Glycine max LOC100500058 (MD-2-related lipid-recognition domain-containing protein)

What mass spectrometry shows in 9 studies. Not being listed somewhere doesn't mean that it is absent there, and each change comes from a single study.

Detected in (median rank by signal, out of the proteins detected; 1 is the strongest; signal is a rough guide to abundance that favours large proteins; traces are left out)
• seed; #320 of 3500 (1 study)
• alternative protein food; #400 of 4300 (1 study)
• leaf (Glycine max with Tetranychus urticae); #280 of 840 (1 study)
• tofu; #380 of 1300 (1 study)
• root; #1000 of 5500 (1 study)
• radicle; #870 of 3100 (1 study)
• leaf; #720 of 1800 (4 studies, 350 to 940)
• miso (microbial community with Glycine max); #720 of 1200 (1 study)

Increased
• leaves of soybean plants (Glycine max); Tetranychus urticae infestation (21 days) vs not infested: 2.2x (n=3)